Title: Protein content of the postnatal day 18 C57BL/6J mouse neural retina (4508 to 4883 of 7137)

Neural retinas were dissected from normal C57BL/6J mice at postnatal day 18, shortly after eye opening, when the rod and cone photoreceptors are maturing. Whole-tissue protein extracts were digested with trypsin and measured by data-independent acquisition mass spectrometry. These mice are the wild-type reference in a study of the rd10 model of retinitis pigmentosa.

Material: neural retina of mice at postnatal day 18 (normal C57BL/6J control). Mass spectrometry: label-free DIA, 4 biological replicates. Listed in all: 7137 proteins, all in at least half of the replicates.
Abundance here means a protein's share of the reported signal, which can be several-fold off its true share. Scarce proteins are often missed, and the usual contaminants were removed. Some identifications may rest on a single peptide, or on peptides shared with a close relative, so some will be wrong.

Symbol	Protein	Abundance (ppm)	Seen in
Tti1	TELO2-interacting protein 1 homolog	6.5	4/4
Mcm7	DNA replication licensing factor MCM7	6.5	4/4
Scly	Selenocysteine lyase	6.5	4/4
Ncor1	Nuclear receptor corepressor 1	6.5	4/4
Gnpat	Dihydroxyacetone phosphate acyltransferase	6.5	4/4
Mlf2	Myeloid leukemia factor 2	6.5	4/4
Epha7	Ephrin type-A receptor 7	6.5	4/4
Map9	Microtubule-associated protein 9	6.5	4/4
Scaf1	Splicing factor, arginine/serine-rich 19	6.5	4/4
Tsc2	Tuberin	6.5	4/4
Cryab	Alpha-crystallin B chain	6.5	4/4
Ep300	Histone acetyltransferase p300	6.5	4/4
Arf6	ADP-ribosylation factor 6	6.5	4/4
Commd6	COMM domain-containing protein 6	6.5	4/4
C1ql1	C1q-related factor	6.5	4/4
Atn1	Atrophin-1	6.5	4/4
Flcn	Folliculin	6.5	4/4
Mrpl16	Large ribosomal subunit protein uL16m	6.5	4/4
Rps15	Small ribosomal subunit protein uS19	6.5	4/4
Ing4	Inhibitor of growth protein 4	6.5	4/4
Ccdc88a	Girdin	6.5	4/4
Erlec1	Endoplasmic reticulum lectin 1	6.5	4/4
Lias	Lipoyl synthase, mitochondrial	6.5	4/4
Trim26	Tripartite motif-containing protein 26	6.5	4/4
Inpp4a	Inositol polyphosphate-4-phosphatase type I A	6.5	4/4
Mdc1	Mediator of DNA damage checkpoint protein 1	6.5	4/4
Ehmt1	Histone-lysine N-methyltransferase EHMT1	6.4	4/4
Smcr8	Guanine nucleotide exchange protein SMCR8	6.4	4/4
Ess2	Splicing factor ESS-2 homolog	6.4	4/4
Kalrn	Kalirin	6.4	4/4
Ankrd28	Serine/threonine-protein phosphatase 6 regulatory ankyrin repeat subunit A	6.4	4/4
Atf7ip	Activating transcription factor 7-interacting protein 1	6.4	4/4
Cradd	Death domain-containing protein CRADD	6.4	4/4
Nlgn4l	Neuroligin 4-like	6.4	4/4
Mief1	Mitochondrial dynamics protein MID51	6.4	4/4
Rnf25	E3 ubiquitin-protein ligase RNF25	6.4	4/4
Tax1bp3	Tax1-binding protein 3	6.4	4/4
Sorcs3	VPS10 domain-containing receptor SorCS3	6.4	3/4
Rasa2	Ras GTPase-activating protein 2	6.4	4/4
Nacc1	Nucleus accumbens-associated protein 1	6.4	4/4
Mturn	Maturin	6.4	4/4
Kat6a	Histone acetyltransferase KAT6A	6.4	3/4
Paox	Peroxisomal N(1)-acetyl-spermine/spermidine oxidase	6.4	4/4
Gfm2	Ribosome-releasing factor 2, mitochondrial	6.4	4/4
Cep120	Centrosomal protein of 120 kDa	6.4	4/4
Fbxl16	F-box/LRR-repeat protein 16	6.4	4/4
Mtif2	Translation initiation factor IF-2, mitochondrial	6.4	4/4
Cep135	Centrosomal protein of 135 kDa	6.4	4/4
Fgb	Fibrinogen beta chain	6.4	4/4
Babam2	BRISC and BRCA1-A complex member 2	6.4	4/4
Hspa12b	Heat shock 70 kDa protein 12B	6.4	4/4
Vash1	Tubulinyl-Tyr carboxypeptidase 1	6.4	4/4
Scyl1	N-terminal kinase-like protein	6.4	4/4
Otud4	OTU domain-containing protein 4	6.4	3/4
Custos	Protein CUSTOS	6.4	4/4
Dab1	Disabled homolog 1	6.4	4/4
Anxa3	Annexin A3	6.4	4/4
Dock4	Dedicator of cytokinesis protein 4	6.4	4/4
Gcdh	Glutaryl-CoA dehydrogenase, mitochondrial	6.4	4/4
Agpat4	1-acyl-sn-glycerol-3-phosphate acyltransferase delta	6.4	4/4
Nubpl	Iron-sulfur cluster transfer protein NUBPL	6.4	4/4
Wars2	Tryptophan--tRNA ligase, mitochondrial	6.4	4/4
Atg12	Ubiquitin-like protein ATG12	6.4	4/4
Rtn4rl2	Reticulon-4 receptor-like 2	6.4	4/4
Trnp1	TMF-regulated nuclear protein 1	6.3	4/4
Bloc1s4	Biogenesis of lysosome-related organelles complex 1 subunit 4	6.3	4/4
Fhod3	FH1/FH2 domain-containing protein 3	6.3	4/4
Becn1	Beclin-1	6.3	4/4
Adissp	Adipose-secreted signaling protein	6.3	4/4
Tab1	TGF-beta-activated kinase 1 and MAP3K7-binding protein 1	6.3	4/4
Cab39l	Calcium-binding protein 39-like	6.3	4/4
Suox	Sulfite oxidase, mitochondrial	6.3	4/4
Brd7	Bromodomain-containing protein 7	6.3	4/4
Galt	Galactose-1-phosphate uridylyltransferase	6.3	4/4
Gcat	2-amino-3-ketobutyrate coenzyme A ligase, mitochondrial	6.3	4/4
Tmed8	Protein TMED8	6.3	4/4
Yipf3	Protein YIPF3	6.3	4/4
Pigw	Glucosaminyl-phosphatidylinositol-acyltransferase PIGW	6.3	4/4
Hsdl2	Hydroxysteroid dehydrogenase-like protein 2	6.3	4/4
Mrpl23	Large ribosomal subunit protein uL23m	6.3	4/4
Baz2a	Bromodomain adjacent to zinc finger domain protein 2A	6.3	4/4
Erbin	Erbin	6.3	4/4
Tma16	Translation machinery-associated protein 16	6.3	4/4
H2-D1	H-2 class I histocompatibility antigen, D-B alpha chain	6.2	4/4
Zcchc10	Zinc finger CCHC domain-containing protein 10	6.2	4/4
Coq8b	Atypical kinase COQ8B, mitochondrial	6.2	4/4
Scamp2	Secretory carrier-associated membrane protein 2	6.2	4/4
Ftl1	Ferritin light chain 1	6.2	4/4
Clic4	Chloride intracellular channel protein 4	6.2	4/4
Ubr1	E3 ubiquitin-protein ligase UBR1	6.2	4/4
Polr3b	DNA-directed RNA polymerase III subunit RPC2	6.2	4/4
Plcg1	1-phosphatidylinositol 4,5-bisphosphate phosphodiesterase gamma-1	6.2	4/4
Znf346	Zinc finger protein 346	6.2	4/4
Kcna5	Potassium voltage-gated channel subfamily A member 5	6.2	4/4
Abca8a	ABC-type organic anion transporter ABCA8A	6.2	4/4
Q922M7	Ashwin	6.2	4/4
Neto2	Neuropilin and tolloid-like protein 2	6.2	4/4
Tubal3	Tubulin alpha chain-like 3	6.2	4/4
Q8BGK9	Uncharacterized protein C3orf18 homolog	6.2	4/4
Rb1	Retinoblastoma-associated protein	6.2	4/4
Pih1d1	PIH1 domain-containing protein 1	6.2	4/4
Cnksr2	Connector enhancer of kinase suppressor of ras 2	6.2	3/4
Pum2	Pumilio homolog 2	6.2	4/4
Pltp	Phospholipid transfer protein	6.2	4/4
Rpl7l1	Large ribosomal subunit protein uL30-like 1	6.2	4/4
Ergic3	Endoplasmic reticulum-Golgi intermediate compartment protein 3	6.2	4/4
Katnb1	Katanin p80 WD40 repeat-containing subunit B1	6.2	4/4
Dcp1a	mRNA-decapping enzyme 1A	6.2	4/4
Tomm6	Mitochondrial import receptor subunit TOM6 homolog	6.2	4/4
Elovl5	Very long chain fatty acid elongase 5	6.2	4/4
Gng8	Guanine nucleotide-binding protein G(I)/G(S)/G(O) subunit gamma-8	6.2	3/4
Mmtag2	Multiple myeloma tumor-associated protein 2 homolog	6.2	4/4
Map2k7	Dual specificity mitogen-activated protein kinase kinase 7	6.2	4/4
Acvr1b	Activin receptor type-1B	6.2	4/4
Esam	Endothelial cell-selective adhesion molecule	6.2	3/4
Rbfox1	RNA binding protein fox-1 homolog 1	6.2	4/4
Phyhd1	Phytanoyl-CoA dioxygenase domain-containing protein 1	6.2	4/4
Heph	Hephaestin	6.2	4/4
Jam2	Junctional adhesion molecule B	6.2	4/4
Tbc1d15	TBC1 domain family member 15	6.1	4/4
Mrps34	Small ribosomal subunit protein mS34	6.1	4/4
Ip6k1	Inositol hexakisphosphate kinase 1	6.1	4/4
Recql	ATP-dependent DNA helicase Q1	6.1	4/4
Taf2	Transcription initiation factor TFIID subunit 2	6.1	4/4
Meaf6	Chromatin modification-related protein MEAF6	6.1	4/4
Podxl	Podocalyxin	6.1	4/4
Kpna6	Importin subunit alpha-7	6.1	4/4
Ap1s1	AP-1 complex subunit sigma-1A	6.1	4/4
L2hgdh	L-2-hydroxyglutarate dehydrogenase, mitochondrial	6.1	4/4
Rragb	Ras-related GTP-binding protein B	6.1	4/4
Cxxc1	CXXC-type zinc finger protein 1	6.1	4/4
Tars2	Threonine--tRNA ligase, mitochondrial	6.1	4/4
Chchd3	MICOS complex subunit Mic19	6.1	4/4
Scn3a	Sodium channel protein type 3 subunit alpha	6.1	4/4
Apbb1	Amyloid beta precursor protein binding family B member 1	6.1	4/4
Folr1	Folate receptor alpha	6.1	4/4
Cep68	Centrosomal protein of 68 kDa	6.1	4/4
Etnk1	Ethanolamine kinase 1	6.1	4/4
Fn1	Fibronectin	6.1	4/4
Tmcc1	Transmembrane and coiled-coil domains protein 1	6.1	4/4
Vps8	Vacuolar protein sorting-associated protein 8 homolog	6.1	3/4
Arhgap10	Rho GTPase-activating protein 10	6.1	4/4
Myo1c	Unconventional myosin-Ic	6.1	4/4
Rab22a	Ras-related protein Rab-22A	6.1	4/4
Mrpl48	Large ribosomal subunit protein mL48	6.1	4/4
Rpgrip1	X-linked retinitis pigmentosa GTPase regulator-interacting protein 1	6.1	4/4
Bcs1l	Mitochondrial chaperone BCS1	6.1	4/4
Leng1	Leukocyte receptor cluster member 1 homolog	6.1	4/4
Pcgf2	Polycomb group RING finger protein 2	6.1	4/4
Bicd1	Protein bicaudal D homolog 1	6.1	4/4
Gcfc2	Intron Large complex component GCFC2	6.1	4/4
Nop2	28S rRNA (cytosine-C(5))-methyltransferase	6.1	4/4
Limk2	LIM domain kinase 2	6.1	4/4
Znf516	Zinc finger protein 516	6.1	4/4
Ggct	Gamma-glutamylcyclotransferase	6.1	4/4
Mtr	Methionine synthase	6	4/4
Foxo3	Forkhead box protein O3	6	4/4
Q9D9H8	Mitochondrial protein C2orf69 homolog	6	3/4
Kcna2	Potassium voltage-gated channel subfamily A member 2	6	4/4
Wnk2	Serine/threonine-protein kinase WNK2	6	4/4
Polr3c	DNA-directed RNA polymerase III subunit RPC3	6	4/4
Limd2	LIM domain-containing protein 2	6	4/4
Bag4	BAG family molecular chaperone regulator 4	6	4/4
Flywch1	FLYWCH-type zinc finger-containing protein 1	6	4/4
Rab9a	Ras-related protein Rab-9A	6	4/4
Snx24	Sorting nexin-24	6	4/4
Spdef	SAM pointed domain-containing Ets transcription factor	6	4/4
Dnaaf10	Dynein axonemal assembly factor 10	6	4/4
Rgp1	RAB6A-GEF complex partner protein 2	6	4/4
Ptpn9	Tyrosine-protein phosphatase non-receptor type 9	6	4/4
Pzp	Pregnancy zone protein	6	4/4
Kcnj14	ATP-sensitive inward rectifier potassium channel 14	6	4/4
Hmmr	Hyaluronan mediated motility receptor	6	4/4
Lama2	Laminin subunit alpha-2	6	4/4
Fmnl2	Formin-like protein 2	6	4/4
Gipc1	PDZ domain-containing protein GIPC1	6	4/4
Crtc2	CREB-regulated transcription coactivator 2	6	4/4
Ptgfrn	Prostaglandin F2 receptor negative regulator	6	4/4
Yju2	Splicing factor YJU2	6	4/4
Cacng4	Voltage-dependent calcium channel gamma-4 subunit	6	4/4
Shisa8	Protein shisa-8	6	4/4
Syf2	Pre-mRNA-splicing factor SYF2	6	4/4
Rfx3	Transcription factor RFX3	6	4/4
B4gat1	Beta-1,4-glucuronyltransferase 1	6	4/4
Tacc2	Transforming acidic coiled-coil-containing protein 2	6	4/4
Ahdc1	Transcription factor Gibbin	6	4/4
Cic	Protein capicua homolog	6	4/4
Ddx56	Probable ATP-dependent RNA helicase DDX56	6	4/4
Aldh16a1	Aldehyde dehydrogenase family 16 member A1	6	4/4
Znf740	Zinc finger protein 740	6	4/4
Igf2bp2	Insulin-like growth factor 2 mRNA-binding protein 2	6	4/4
Gigyf2	GRB10-interacting GYF protein 2	6	4/4
Ctc1	CST complex subunit CTC1	6	4/4
Romo1	Reactive oxygen species modulator 1	6	4/4
Rab11fip5	Rab11 family-interacting protein 5	5.9	4/4
Sqstm1	Sequestosome-1	5.9	4/4
Hspb1	Heat shock protein beta-1	5.9	4/4
Fzd5	Frizzled-5	5.9	4/4
Yy1	Transcriptional repressor protein YY1	5.9	4/4
Hsd17b7	3-keto-steroid reductase/17-beta-hydroxysteroid dehydrogenase 7	5.9	4/4
Miga1	Mitoguardin 1	5.9	3/4
Adgrl2	Adhesion G protein-coupled receptor L2	5.9	4/4
Iah1	Isoamyl acetate-hydrolyzing esterase 1 homolog	5.9	4/4
Chrnb2	Neuronal acetylcholine receptor subunit beta-2	5.9	4/4
Hax1	HCLS1-associated protein X-1	5.9	4/4
Qrsl1	Glutamyl-tRNA(Gln) amidotransferase subunit A, mitochondrial	5.9	3/4
Npc1	NPC intracellular cholesterol transporter 1	5.9	4/4
Dera	Deoxyribose-phosphate aldolase	5.9	4/4
Cul9	Cullin-9	5.9	4/4
Snx15	Sorting nexin-15	5.9	3/4
Dctn5	Dynactin subunit 5	5.9	4/4
Tmem67	Meckelin	5.9	4/4
Slc30a9	Proton-coupled zinc antiporter SLC30A9, mitochondrial	5.9	4/4
Soat2	Sterol O-acyltransferase 2	5.9	4/4
Stam2	Signal transducing adapter molecule 2	5.9	4/4
Slc24a3	Sodium/potassium/calcium exchanger 3	5.9	4/4
Taok2	Serine/threonine-protein kinase TAO2	5.9	4/4
Rpap3	RNA polymerase II-associated protein 3	5.9	4/4
Zfpl1	Zinc finger protein-like 1	5.9	4/4
Trmt61a	tRNA (adenine(58)-N(1))-methyltransferase catalytic subunit TRMT61A	5.9	4/4
Zng1	Zinc-regulated GTPase metalloprotein activator 1	5.9	4/4
Wdr3	WD repeat-containing protein 3	5.9	4/4
Sun2	SUN domain-containing protein 2	5.9	3/4
Pnpla8	Calcium-independent phospholipase A2-gamma	5.9	4/4
Lhfpl4	LHFPL tetraspan subfamily member 4 protein	5.9	4/4
Mettl1	tRNA (guanine-N(7)-)-methyltransferase	5.9	3/4
Nsd1	Histone-lysine N-methyltransferase, H3 lysine-36 specific	5.9	4/4
Cacna1a	Voltage-dependent P/Q-type calcium channel subunit alpha-1A	5.9	4/4
Pex16	Peroxisomal membrane protein PEX16	5.9	4/4
Ttpal	Alpha-tocopherol transfer protein-like	5.9	4/4
Mvb12b	Multivesicular body subunit 12B	5.9	4/4
Cavin1	Caveolae-associated protein 1	5.9	4/4
C4b	Complement C4-B	5.9	2/4
Larp6	La-related protein 6	5.9	4/4
Arpc1b	Actin-related protein 2/3 complex subunit 1B	5.9	4/4
Mcee	Methylmalonyl-CoA epimerase, mitochondrial	5.9	4/4
Zc3h6	Zinc finger CCCH domain-containing protein 6	5.9	4/4
Ptprf	Receptor-type tyrosine-protein phosphatase F	5.9	3/4
Brat1	Integrator complex assembly factor BRAT1	5.9	4/4
Kctd16	BTB/POZ domain-containing protein KCTD16	5.8	4/4
Snx4	Sorting nexin-4	5.8	4/4
Nphp1	Nephrocystin-1	5.8	4/4
Emc9	ER membrane protein complex subunit 9	5.8	4/4
Tnc	Tenascin	5.8	4/4
Nsd3	Histone-lysine N-methyltransferase NSD3	5.8	4/4
Larp4	La-related protein 4	5.8	4/4
Map7d2	MAP7 domain-containing protein 2	5.8	4/4
Mrpl9	Large ribosomal subunit protein bL9m	5.8	4/4
Fam241b	Protein FAM241B	5.8	4/4
Rimbp2	RIMS-binding protein 2	5.8	4/4
Slc35a2	UDP-galactose translocator	5.8	4/4
Raver1	Ribonucleoprotein PTB-binding 1	5.8	4/4
Zc3h3	Zinc finger CCCH domain-containing protein 3	5.8	4/4
Mrps21	Small ribosomal subunit protein bS21m	5.8	4/4
Gla	Alpha-galactosidase A	5.8	4/4
Rtn4rl1	Reticulon-4 receptor-like 1	5.8	4/4
Gab1	GRB2-associated-binding protein 1	5.8	4/4
Rrp8	Ribosomal RNA-processing protein 8	5.8	4/4
Minar2	Major intrinsically disordered NOTCH2-binding receptor 1-like homolog	5.8	4/4
Gpsm2	G-protein-signaling modulator 2	5.8	4/4
Rd3	Protein RD3	5.8	3/4
Colgalt2	Procollagen galactosyltransferase 2	5.8	3/4
Ormdl1	ORM1-like protein 1	5.8	4/4
Ccdc127	Coiled-coil domain-containing protein 127	5.8	4/4
Cnot11	CCR4-NOT transcription complex subunit 11	5.8	3/4
Plscr1	Phospholipid scramblase 1	5.8	4/4
Pla2g15	Lysosomal phospholipase A and acyltransferase	5.8	4/4
Mindy3	Ubiquitin carboxyl-terminal hydrolase MINDY-3	5.8	4/4
Prpf18	Pre-mRNA-splicing factor 18	5.8	4/4
Bcl2l1	Bcl-2-like protein 1	5.8	4/4
Dda1	DET1- and DDB1-associated protein 1	5.8	3/4
Ablim3	Actin-binding LIM protein 3	5.8	4/4
Fmc1	Protein FMC1 homolog	5.8	4/4
Lrtm2	Leucine-rich repeat and transmembrane domain-containing protein 2	5.8	4/4
Cuedc2	CUE domain-containing protein 2	5.8	4/4
Gatc	Glutamyl-tRNA(Gln) amidotransferase subunit C, mitochondrial	5.8	4/4
Prkcz	Protein kinase C zeta type	5.8	4/4
Vps72	Vacuolar protein sorting-associated protein 72 homolog	5.8	4/4
Kiaa0319l	Dyslexia-associated protein KIAA0319-like protein	5.8	4/4
Ccnt1	Cyclin-T1	5.8	4/4
Letm1	Mitochondrial proton/calcium exchanger protein	5.8	4/4
Rpp38	Ribonuclease P protein subunit p38	5.8	4/4
Lyrm7	Complex III assembly factor LYRM7	5.7	4/4
Tmem126a	Transmembrane protein 126A	5.7	4/4
Ube2r2	Ubiquitin-conjugating enzyme E2 R2	5.7	4/4
Txnrd2	Thioredoxin reductase 2, mitochondrial	5.7	4/4
Vars2	Valine--tRNA ligase, mitochondrial	5.7	4/4
Sec62	Translocation protein SEC62	5.7	4/4
Chd8	Chromodomain-helicase-DNA-binding protein 8	5.7	4/4
Sparcl1	SPARC-like protein 1	5.7	4/4
Elf2	ETS-related transcription factor Elf-2	5.7	4/4
Ing3	Inhibitor of growth protein 3	5.7	4/4
Tiam1	Rho guanine nucleotide exchange factor TIAM1	5.7	4/4
Nob1	RNA-binding protein NOB1	5.7	4/4
Dnph1	5-hydroxymethyl-dUMP N-hydrolase	5.7	4/4
Pick1	PRKCA-binding protein	5.7	4/4
Anapc2	Anaphase-promoting complex subunit 2	5.7	3/4
Actr6	Actin-related protein 6	5.7	4/4
Ganc	Neutral alpha-glucosidase C	5.7	4/4
Plekha1	Pleckstrin homology domain-containing family A member 1	5.7	4/4
Rnaseh2c	Ribonuclease H2 subunit C	5.7	4/4
Ppp2r2b	Serine/threonine-protein phosphatase 2A 55 kDa regulatory subunit B beta isoform	5.7	4/4
Tmem245	Transmembrane protein 245	5.7	4/4
Ift172	Intraflagellar transport protein 172 homolog	5.7	4/4
Plppr3	Phospholipid phosphatase-related protein type 3	5.7	4/4
Inf2	Inverted formin-2	5.7	4/4
Ano10	Anoctamin-10	5.7	4/4
Ptdss1	Phosphatidylserine synthase 1	5.6	4/4
Ift25	Intraflagellar transport protein 25 homolog	5.6	4/4
Sult1a1	Sulfotransferase 1A1	5.6	4/4
Afg1l	AFG1-like ATPase	5.6	4/4
Clstn3	Calsyntenin-3	5.6	4/4
Stxbp2	Syntaxin-binding protein 2	5.6	4/4
Bscl2	Seipin	5.6	4/4
Csrp1	Cysteine and glycine-rich protein 1	5.6	4/4
Shisa9	Protein shisa-9	5.6	2/4
Nr2f2	COUP transcription factor 2	5.6	4/4
Slc30a5	Proton-coupled zinc antiporter SLC30A5	5.6	4/4
Tmed1	Transmembrane emp24 domain-containing protein 1	5.6	4/4
Ap4b1	AP-4 complex subunit beta-1	5.6	3/4
Ift56	Intraflagellar transport protein 56	5.6	4/4
Maip1	m-AAA protease-interacting protein 1, mitochondrial	5.6	4/4
Tbc1d5	TBC1 domain family member 5	5.6	4/4
Rbfox3	RNA binding protein fox-1 homolog 3	5.6	4/4
Med14	Mediator of RNA polymerase II transcription subunit 14	5.6	4/4
Tmem256	Transmembrane protein 256	5.6	4/4
Kdm5a	Lysine-specific demethylase 5A	5.6	4/4
Abca1	Phospholipid-transporting ATPase ABCA1	5.6	3/4
Snrnp27	U4/U6.U5 small nuclear ribonucleoprotein 27 kDa protein	5.6	4/4
Tmem242	Transmembrane protein 242	5.6	3/4
Tp53bp2	Apoptosis-stimulating of p53 protein 2	5.6	4/4
Dffa	DNA fragmentation factor subunit alpha	5.6	4/4
Ece1	Endothelin-converting enzyme 1	5.6	4/4
Znf580	Zinc finger protein 580	5.6	4/4
Surf2	Surfeit locus protein 2	5.6	4/4
Kxd1	KxDL motif-containing protein 1	5.6	4/4
Gpc6	Glypican-6	5.6	4/4
Pak5	Serine/threonine-protein kinase PAK 5	5.5	4/4
Cyth3	Cytohesin-3	5.5	4/4
Chac2	Putative glutathione-specific gamma-glutamylcyclotransferase 2	5.5	4/4
Camlg	Guided entry of tail-anchored proteins factor CAMLG	5.5	4/4
Col5a1	Collagen alpha-1(V) chain	5.5	3/4
Med15	Mediator of RNA polymerase II transcription subunit 15	5.5	4/4
Prr3	Proline-rich protein 3	5.5	4/4
Anapc4	Anaphase-promoting complex subunit 4	5.5	4/4
Ptpn21	Tyrosine-protein phosphatase non-receptor type 21	5.5	4/4
Ethe1	Persulfide dioxygenase ETHE1, mitochondrial	5.5	4/4
Ciao1	Probable cytosolic iron-sulfur protein assembly protein CIAO1	5.5	4/4
Hmbs	Porphobilinogen deaminase	5.5	4/4
Gnb4	Guanine nucleotide-binding protein subunit beta-4	5.5	4/4
Marchf6	E3 ubiquitin-protein ligase MARCHF6	5.5	4/4
Ubl7	Ubiquitin-like protein 7	5.5	4/4
Mepce	7SK snRNA methylphosphate capping enzyme	5.5	4/4
Prox1	Prospero homeobox protein 1	5.5	4/4
Mmgt1	ER membrane protein complex subunit 5	5.5	4/4
Cpt1c	Palmitoyl thioesterase CPT1C	5.5	4/4
Pbxip1	Pre-B-cell leukemia transcription factor-interacting protein 1	5.5	4/4
Arfgap3	ADP-ribosylation factor GTPase-activating protein 3	5.5	4/4
Eepd1	Endonuclease/exonuclease/phosphatase family domain-containing protein 1	5.5	4/4
Tulp3	Tubby-related protein 3	5.5	4/4
Rnf31	E3 ubiquitin-protein ligase RNF31	5.5	4/4
Arhgdib	Rho GDP-dissociation inhibitor 2	5.5	4/4
Pex6	Peroxisomal ATPase PEX6	5.5	4/4
Mboat2	Membrane-bound glycerophospholipid O-acyltransferase 2	5.5	4/4
Smyd3	Histone-lysine N-methyltransferase SMYD3	5.5	4/4
Zc3h18	Zinc finger CCCH domain-containing protein 18	5.5	4/4
Cpeb3	Cytoplasmic polyadenylation element-binding protein 3	5.4	4/4
Med12	Mediator of RNA polymerase II transcription subunit 12	5.4	4/4
Pla2r1	Secretory phospholipase A2 receptor	5.4	4/4
Pde4d	3',5'-cyclic-AMP phosphodiesterase 4D	5.4	4/4
Nptx1	Neuronal pentraxin-1	5.4	4/4
Nr2f1	COUP transcription factor 1	5.4	4/4
Mrpl58	Large ribosomal subunit protein mL62	5.4	4/4
Mrpl46	Large ribosomal subunit protein mL46	5.4	4/4
Abcb9	ABC-type oligopeptide transporter ABCB9	5.4	4/4
Abcb1a	ATP-dependent translocase ABCB1	5.4	4/4